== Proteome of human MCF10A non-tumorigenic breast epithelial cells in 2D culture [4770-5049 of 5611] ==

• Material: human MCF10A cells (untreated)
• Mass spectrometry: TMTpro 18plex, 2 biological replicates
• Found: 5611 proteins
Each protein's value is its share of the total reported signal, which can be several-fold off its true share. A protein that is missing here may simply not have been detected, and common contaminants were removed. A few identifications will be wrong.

4770. PRPF38B – Pre-mRNA-splicing factor 38B	32 ppm
4771. CHM – Rab proteins geranylgeranyltransferase component A 1	32 ppm
4772. GTF3C3 – General transcription factor 3C polypeptide 3	32 ppm
4773. C2CD2L – Phospholipid transfer protein C2CD2L	32 ppm
4774. COPS7A – COP9 signalosome complex subunit 7a	32 ppm
4775. KCTD15 – BTB/POZ domain-containing protein KCTD15	32 ppm
4776. GLCCI1 – Glucocorticoid-induced transcript 1 protein	31 ppm
4777. PEAK1 – Inactive tyrosine-protein kinase PEAK1	31 ppm
4778. SMG6 – Telomerase-binding protein EST1A	31 ppm
4779. H3Y2 – Histone H3.X	31 ppm
4780. VPS4A – Vacuolar protein sorting-associated protein 4A	31 ppm
4781. MSL2 – E3 ubiquitin-protein ligase MSL2	31 ppm
4782. C1GALT1 – Glycoprotein-N-acetylgalactosamine 3-beta-galactosyltransferase 1	31 ppm
4783. RAB22A – Ras-related protein Rab-22A	31 ppm
4784. MRPS18A – Large ribosomal subunit protein mL66	31 ppm
4785. SNAP47 – Synaptosomal-associated protein 47	31 ppm
4786. BSPRY – B box and SPRY domain-containing protein	31 ppm
4787. RALB – Ras-related protein Ral-B	31 ppm
4788. NUDT3 – Diphosphoinositol polyphosphate phosphohydrolase 1	31 ppm
4789. CAMK2B – Calcium/calmodulin-dependent protein kinase type II subunit beta	31 ppm
4790. MRGBP – MRG/MORF4L-binding protein	31 ppm
4791. GLRX5 – Glutaredoxin-related protein 5, mitochondrial	31 ppm
4792. RBSN – Rabenosyn-5	31 ppm
4793. COL6A1 – Collagen alpha-1(VI) chain	31 ppm
4794. EPN1 – Epsin-1	31 ppm
4795. ZC3H12A – Endoribonuclease ZC3H12A	31 ppm
4796. SURF2 – Surfeit locus protein 2	31 ppm
4797. GPAT4 – Glycerol-3-phosphate acyltransferase 4	31 ppm
4798. SPECC1 – Cytospin-B	31 ppm
4799. ARHGEF5 – Rho guanine nucleotide exchange factor 5	31 ppm
4800. BCL10 – B-cell lymphoma/leukemia 10	31 ppm
4801. MCRIP1 – Mapk-regulated corepressor-interacting protein 1	31 ppm
4802. GALNS – N-acetylgalactosamine-6-sulfatase	31 ppm
4803. SIRT1 – NAD-dependent protein deacetylase sirtuin-1	31 ppm
4804. PUM2 – Pumilio homolog 2	31 ppm
4805. GBP2 – Guanylate-binding protein 2	31 ppm
4806. IBTK – Inhibitor of Bruton tyrosine kinase	31 ppm
4807. CNNM3 – Metal transporter CNNM3	31 ppm
4808. WDR54 – WD repeat-containing protein 54	31 ppm
4809. MINK1 – Misshapen-like kinase 1	31 ppm
4810. PSMB9 – Proteasome subunit beta type-9	31 ppm
4811. SHPRH – E3 ubiquitin-protein ligase SHPRH	31 ppm
4812. PHACTR4 – Phosphatase and actin regulator 4	31 ppm
4813. PNPLA4 – Patatin-like phospholipase domain-containing protein 4	31 ppm
4814. APPL2 – DCC-interacting protein 13-beta	31 ppm
4815. NAGA – Alpha-N-acetylgalactosaminidase	31 ppm
4816. KIF16B – Kinesin-like protein KIF16B	31 ppm
4817. KMT2C – Histone-lysine N-methyltransferase 2C	31 ppm
4818. RNF123 – E3 ubiquitin-protein ligase RNF123	31 ppm
4819. PLPP6 – Polyisoprenoid diphosphate/phosphate phosphohydrolase PLPP6	31 ppm
4820. NT5C – 5'(3')-deoxyribonucleotidase, cytosolic type	31 ppm
4821. RNF25 – E3 ubiquitin-protein ligase RNF25	30 ppm
4822. SLC25A16 – Solute carrier family 25 member 16	30 ppm
4823. SMARCAL1 – SWI/SNF-related matrix-associated actin-dependent regulator of chromatin subfamily A-like protein 1	30 ppm
4824. POMK – Protein O-mannose kinase	30 ppm
4825. SATB2 – DNA-binding protein SATB2	30 ppm
4826. ALG11 – GDP-Man:Man(3)GlcNAc(2)-PP-Dol alpha-1,2-mannosyltransferase	30 ppm
4827. CDKN2AIPNL – CDKN2AIP N-terminal-like protein	30 ppm
4828. TBCC – Tubulin-specific chaperone C	30 ppm
4829. ZC3HAV1L – Zinc finger CCCH-type antiviral protein 1-like	30 ppm
4830. MCUB – Calcium uniporter regulatory subunit MCUb, mitochondrial	30 ppm
4831. PGS1 – CDP-diacylglycerol--glycerol-3-phosphate 3-phosphatidyltransferase, mitochondrial	30 ppm
4832. MARCHF5 – E3 ubiquitin-protein ligase MARCHF5	30 ppm
4833. C6orf132 – Uncharacterized protein C6orf132	30 ppm
4834. MRPS12 – Small ribosomal subunit protein uS12m	30 ppm
4835. UBE2R2 – Ubiquitin-conjugating enzyme E2 R2	30 ppm
4836. ABHD12 – Lysophosphatidylserine lipase ABHD12	30 ppm
4837. NUF2 – Kinetochore protein Nuf2	30 ppm
4838. ELP4 – Elongator complex protein 4	30 ppm
4839. TAX1BP1 – Tax1-binding protein 1	30 ppm
4840. FRMD8 – FERM domain-containing protein 8	30 ppm
4841. TBC1D17 – TBC1 domain family member 17	30 ppm
4842. CDC42EP4 – Cdc42 effector protein 4	30 ppm
4843. MEA1 – Male-enhanced antigen 1	30 ppm
4844. MOCS1 – Molybdenum cofactor biosynthesis protein 1	30 ppm
4845. B2M – Beta-2-microglobulin	30 ppm
4846. FIGNL1 – Fidgetin-like protein 1	30 ppm
4847. GHDC – GH3 domain-containing protein	30 ppm
4848. UBE2D3 – Ubiquitin-conjugating enzyme E2 D3	30 ppm
4849. EPM2AIP1 – EPM2A-interacting protein 1	30 ppm
4850. MRPS30 – Large ribosomal subunit protein mL65	30 ppm
4851. CD74 – HLA class II histocompatibility antigen gamma chain	30 ppm
4852. MAFG – Transcription factor MafG	30 ppm
4853. HMGN3 – High mobility group nucleosome-binding domain-containing protein 3	30 ppm
4854. POMGNT2 – Protein O-linked-mannose beta-1,4-N-acetylglucosaminyltransferase 2	30 ppm
4855. P4HTM – Transmembrane prolyl 4-hydroxylase	30 ppm
4856. DCAF8 – DDB1- and CUL4-associated factor 8	30 ppm
4857. CHML – Rab proteins geranylgeranyltransferase component A 2	30 ppm
4858. RBL1 – Retinoblastoma-like protein 1	30 ppm
4859. GTF2A1 – Transcription initiation factor IIA subunit 1	30 ppm
4860. RC3H2 – Roquin-2	30 ppm
4861. L2HGDH – L-2-hydroxyglutarate dehydrogenase, mitochondrial	30 ppm
4862. LMCD1 – LIM and cysteine-rich domains protein 1	30 ppm
4863. COQ8B – Atypical kinase COQ8B, mitochondrial	30 ppm
4864. GGA1 – ADP-ribosylation factor-binding protein GGA1	30 ppm
4865. AGPAT1 – 1-acyl-sn-glycerol-3-phosphate acyltransferase alpha	30 ppm
4866. ARL8A – ADP-ribosylation factor-like protein 8A	30 ppm
4867. SSR3 – Translocon-associated protein subunit gamma	30 ppm
4868. VPS37B – Vacuolar protein sorting-associated protein 37B	30 ppm
4869. CTSH – Pro-cathepsin H	29 ppm
4870. ATF1 – Cyclic AMP-dependent transcription factor ATF-1	29 ppm
4871. RUNDC1 – RUN domain-containing protein 1	29 ppm
4872. RNASEL – 2-5A-dependent ribonuclease	29 ppm
4873. PTPN6 – Tyrosine-protein phosphatase non-receptor type 6	29 ppm
4874. TRIM11 – E3 ubiquitin-protein ligase TRIM11	29 ppm
4875. PRPF40B – Pre-mRNA-processing factor 40 homolog B	29 ppm
4876. OBSL1 – Obscurin-like protein 1	29 ppm
4877. TMEM167A – Protein kish-A	29 ppm
4878. TMED1 – Transmembrane emp24 domain-containing protein 1	29 ppm
4879. SEPTIN5 – Septin-5	29 ppm
4880. POLA2 – DNA polymerase alpha subunit B	29 ppm
4881. MIER1 – Mesoderm induction early response protein 1	29 ppm
4882. ISOC2 – Isochorismatase domain-containing protein 2	29 ppm
4883. KMO – Kynurenine 3-monooxygenase	29 ppm
4884. PDK1 – [Pyruvate dehydrogenase (acetyl-transferring)] kinase isozyme 1, mitochondrial	29 ppm
4885. KMT2D – Histone-lysine N-methyltransferase 2D	29 ppm
4886. USP20 – Ubiquitin carboxyl-terminal hydrolase 20	29 ppm
4887. PARD6A – Partitioning defective 6 homolog alpha	29 ppm
4888. IQSEC2 – IQ motif and SEC7 domain-containing protein 2	29 ppm
4889. FASTKD3 – FAST kinase domain-containing protein 3, mitochondrial	29 ppm
4890. CKS1B – Cyclin-dependent kinases regulatory subunit 1	29 ppm
4891. TPRKB – EKC/KEOPS complex subunit TPRKB	29 ppm
4892. KIAA1191 – Putative monooxygenase p33MONOX	29 ppm
4893. MAPK3 – Mitogen-activated protein kinase 3	29 ppm
4894. TMCC3 – Transmembrane and coiled-coil domain protein 3	29 ppm
4895. ANKRD13A – Ankyrin repeat domain-containing protein 13A	29 ppm
4896. NIPA2 – Magnesium transporter NIPA2	29 ppm
4897. ARL6IP4 – ADP-ribosylation factor-like protein 6-interacting protein 4	29 ppm
4898. PTPN3 – Tyrosine-protein phosphatase non-receptor type 3	29 ppm
4899. ARAF – Serine/threonine-protein kinase A-Raf	29 ppm
4900. C5orf22 – UPF0489 protein C5orf22	28 ppm
4901. UBB – Polyubiquitin-B	28 ppm
4902. RAD51B – DNA repair protein RAD51 homolog 2	28 ppm
4903. WBP2 – WW domain-binding protein 2	28 ppm
4904. ICA1 – Islet cell autoantigen 1	28 ppm
4905. DTNBP1 – Dysbindin	28 ppm
4906. CD320 – CD320 antigen	28 ppm
4907. LCLAT1 – Lysocardiolipin acyltransferase 1	28 ppm
4908. CDR2L – Cerebellar degeneration-related protein 2-like	28 ppm
4909. IMP3 – U3 small nucleolar ribonucleoprotein protein IMP3	28 ppm
4910. H3-3A – Histone H3.3	28 ppm
4911. DR1 – Protein Dr1	28 ppm
4912. ASH1L – Histone-lysine N-methyltransferase ASH1L	28 ppm
4913. DCAKD – Dephospho-CoA kinase domain-containing protein	28 ppm
4914. WDR70 – WD repeat-containing protein 70	28 ppm
4915. TMEM167B – Protein kish-B	28 ppm
4916. ZNRD2 – Protein ZNRD2	28 ppm
4917. IER3IP1 – Immediate early response 3-interacting protein 1	28 ppm
4918. ACSS3 – Acyl-CoA synthetase short-chain family member 3, mitochondrial	28 ppm
4919. EPG5 – Ectopic P granules protein 5 homolog	28 ppm
4920. SNTB1 – Beta-1-syntrophin	28 ppm
4921. COMMD10 – COMM domain-containing protein 10	28 ppm
4922. RHOF – Rho-related GTP-binding protein RhoF	28 ppm
4923. BMP2K – BMP-2-inducible protein kinase	28 ppm
4924. TOP3A – DNA topoisomerase 3-alpha	28 ppm
4925. CMIP – C-Maf-inducing protein	28 ppm
4926. TRPS1 – Zinc finger transcription factor Trps1	28 ppm
4927. FRMD6 – FERM domain-containing protein 6	28 ppm
4928. ATG101 – Autophagy-related protein 101	28 ppm
4929. CYBC1 – Cytochrome b-245 chaperone 1	28 ppm
4930. CAB39L – Calcium-binding protein 39-like	28 ppm
4931. SLC39A1 – Zinc transporter ZIP1	28 ppm
4932. TRAPPC2L – Trafficking protein particle complex subunit 2-like protein	28 ppm
4933. C7orf25 – UPF0415 protein C7orf25	28 ppm
4934. CLP1 – Polyribonucleotide 5'-hydroxyl-kinase Clp1	28 ppm
4935. PIK3CB – Phosphatidylinositol 4,5-bisphosphate 3-kinase catalytic subunit beta isoform	28 ppm
4936. DDAH2 – Putative hydrolase DDAH2	28 ppm
4937. TDG – G/T mismatch-specific thymine DNA glycosylase	28 ppm
4938. GOSR1 – Golgi SNAP receptor complex member 1	28 ppm
4939. C11orf54 – Ester hydrolase C11orf54	28 ppm
4940. IVL – Involucrin	28 ppm
4941. CCDC174 – Coiled-coil domain-containing protein 174	28 ppm
4942. LPXN – Leupaxin	28 ppm
4943. INTS15 – Integrator complex subunit 15	28 ppm
4944. DAB2IP – Disabled homolog 2-interacting protein	28 ppm
4945. JADE2 – E3 ubiquitin-protein ligase Jade-2	28 ppm
4946. GEMIN6 – Gem-associated protein 6	28 ppm
4947. HIF1AN – Hypoxia-inducible factor 1-alpha inhibitor	28 ppm
4948. WDR37 – WD repeat-containing protein 37	28 ppm
4949. PDK2 – [Pyruvate dehydrogenase (acetyl-transferring)] kinase isozyme 2, mitochondrial	27 ppm
4950. FBXL20 – F-box/LRR-repeat protein 20	27 ppm
4951. DAAM1 – Disheveled-associated activator of morphogenesis 1	27 ppm
4952. STYX – Serine/threonine/tyrosine-interacting protein	27 ppm
4953. ERH – Enhancer of rudimentary homolog	27 ppm
4954. PAAF1 – Proteasomal ATPase-associated factor 1	27 ppm
4955. ZNF318 – Zinc finger protein 318	27 ppm
4956. FOXO3 – Forkhead box protein O3	27 ppm
4957. NPEPL1 – Probable aminopeptidase NPEPL1	27 ppm
4958. ZFYVE26 – Zinc finger FYVE domain-containing protein 26	27 ppm
4959. CASP10 – Caspase-10	27 ppm
4960. UBE2E1 – Ubiquitin-conjugating enzyme E2 E1	27 ppm
4961. GLTP – Glycolipid transfer protein	27 ppm
4962. NFX1 – Transcriptional repressor NF-X1	27 ppm
4963. FOSL2 – Fos-related antigen 2	27 ppm
4964. ZMYND11 – Zinc finger MYND domain-containing protein 11	27 ppm
4965. TRAM2 – Translocating chain-associated membrane protein 2	27 ppm
4966. COX6B1 – Cytochrome c oxidase subunit 6B1	27 ppm
4967. ZFHX3 – Zinc finger homeobox protein 3	27 ppm
4968. C1orf52 – UPF0690 protein C1orf52	27 ppm
4969. ARID4A – AT-rich interactive domain-containing protein 4A	27 ppm
4970. UBXN6 – UBX domain-containing protein 6	27 ppm
4971. ABHD4 – (Lyso)-N-acylphosphatidylethanolamine lipase	27 ppm
4972. CYRIA – CYFIP-related Rac1 interactor A	27 ppm
4973. CRIP2 – Cysteine-rich protein 2	27 ppm
4974. TENT4A – Terminal nucleotidyltransferase 4A	27 ppm
4975. TBCEL – Tubulin-specific chaperone cofactor E-like protein	27 ppm
4976. GLCE – D-glucuronyl C5-epimerase	27 ppm
4977. AKAP11 – A-kinase anchor protein 11	27 ppm
4978. SRXN1 – Sulfiredoxin-1	27 ppm
4979. PPP1R13B – Apoptosis-stimulating of p53 protein 1	27 ppm
4980. ATP6V1G1 – V-type proton ATPase subunit G 1	27 ppm
4981. IMPACT – Protein IMPACT	27 ppm
4982. RAB25 – Ras-related protein Rab-25	27 ppm
4983. NMNAT1 – Nicotinamide/nicotinic acid mononucleotide adenylyltransferase 1	27 ppm
4984. SMG7 – Nonsense-mediated mRNA decay factor SMG7	27 ppm
4985. VGLL4 – Transcription cofactor vestigial-like protein 4	27 ppm
4986. BRDT – Bromodomain testis-specific protein	27 ppm
4987. NOL8 – Nucleolar protein 8	27 ppm
4988. NRF1 – Nuclear respiratory factor 1	27 ppm
4989. MRPL42 – Large ribosomal subunit protein mL42	27 ppm
4990. RIC8B – Chaperone Ric-8B	27 ppm
4991. TAF4 – Transcription initiation factor TFIID subunit 4	27 ppm
4992. TCAF2 – TRPM8 channel-associated factor 2	27 ppm
4993. UBE2Q2 – Ubiquitin-conjugating enzyme E2 Q2	27 ppm
4994. STK4 – Serine/threonine-protein kinase 4	27 ppm
4995. NPM3 – Nucleoplasmin-3	27 ppm
4996. MAP1LC3B – Microtubule-associated protein 1 light chain 3 beta	27 ppm
4997. POFUT2 – GDP-fucose protein O-fucosyltransferase 2	27 ppm
4998. TAF3 – Transcription initiation factor TFIID subunit 3	27 ppm
4999. FUS – RNA-binding protein FUS	26 ppm
5000. CRELD1 – Protein disulfide isomerase CRELD1	26 ppm
5001. PIK3R2 – Phosphatidylinositol 3-kinase regulatory subunit beta	26 ppm
5002. HDGFL3 – Hepatoma-derived growth factor-related protein 3	26 ppm
5003. METTL4 – N(6)-adenine-specific methyltransferase METTL4	26 ppm
5004. TMEM168 – Transmembrane protein 168	26 ppm
5005. AKT3 – RAC-gamma serine/threonine-protein kinase	26 ppm
5006. RCCD1 – RCC1 domain-containing protein 1	26 ppm
5007. ARHGAP27 – Rho GTPase-activating protein 27	26 ppm
5008. ARL6IP1 – ADP-ribosylation factor-like protein 6-interacting protein 1	26 ppm
5009. RAB43 – Ras-related protein Rab-43	26 ppm
5010. CHCHD4 – Mitochondrial intermembrane space import and assembly protein 40	26 ppm
5011. GUF1 – Translation factor GUF1, mitochondrial	26 ppm
5012. KATNB1 – Katanin p80 WD40 repeat-containing subunit B1	26 ppm
5013. MRPL35 – Large ribosomal subunit protein bL35m	26 ppm
5014. PWWP2A – PWWP domain-containing protein 2A	26 ppm
5015. KTI12 – Protein KTI12 homolog	26 ppm
5016. SYTL1 – Synaptotagmin-like protein 1	26 ppm
5017. REEP3 – Receptor expression-enhancing protein 3	26 ppm
5018. ZNF507 – Zinc finger protein 507	26 ppm
5019. AGPAT5 – 1-acyl-sn-glycerol-3-phosphate acyltransferase epsilon	26 ppm
5020. OGFOD3 – 2-oxoglutarate and iron-dependent oxygenase domain-containing protein 3	26 ppm
5021. GOLGA7 – Golgin subfamily A member 7	26 ppm
5022. MRPL21 – Large ribosomal subunit protein bL21m	26 ppm
5023. FBXL8 – F-box/LRR-repeat protein 8	26 ppm
5024. MASTL – Serine/threonine-protein kinase greatwall	26 ppm
5025. PROM2 – Prominin-2	26 ppm
5026. NBEAL1 – Neurobeachin-like protein 1	26 ppm
5027. BRCA1 – Breast cancer type 1 susceptibility protein	26 ppm
5028. NOPCHAP1 – NOP protein chaperone 1	26 ppm
5029. CRTC2 – CREB-regulated transcription coactivator 2	26 ppm
5030. TIMM10 – Mitochondrial import inner membrane translocase subunit Tim10	26 ppm
5031. CCDC186 – Coiled-coil domain-containing protein 186	26 ppm
5032. DVL2 – Segment polarity protein dishevelled homolog DVL-2	26 ppm
5033. ABCD1 – ATP-binding cassette sub-family D member 1	26 ppm
5034. AP3S2 – AP-3 complex subunit sigma-2	26 ppm
5035. CYB561A3 – Lysosomal membrane ascorbate-dependent ferrireductase CYB561A3	26 ppm
5036. IL1RAP – Interleukin-1 receptor accessory protein	26 ppm
5037. SLC29A1 – Equilibrative nucleoside transporter 1	26 ppm
5038. TTC17 – Tetratricopeptide repeat protein 17	25 ppm
5039. POTEJ – POTE ankyrin domain family member J	25 ppm
5040. CDCA8 – Borealin	25 ppm
5041. UBAP1 – Ubiquitin-associated protein 1	25 ppm
5042. TIMP2 – Metalloproteinase inhibitor 2	25 ppm
5043. NEXN – Nexilin	25 ppm
5044. CHLSN – Protein cholesin	25 ppm
5045. AP3M2 – AP-3 complex subunit mu-2	25 ppm
5046. IQGAP2 – Ras GTPase-activating-like protein IQGAP2	25 ppm
5047. COL6A2 – Collagen alpha-2(VI) chain	25 ppm
5048. MORF4L2 – Mortality factor 4-like protein 2	25 ppm
5049. CCN1 – CCN family member 1	25 ppm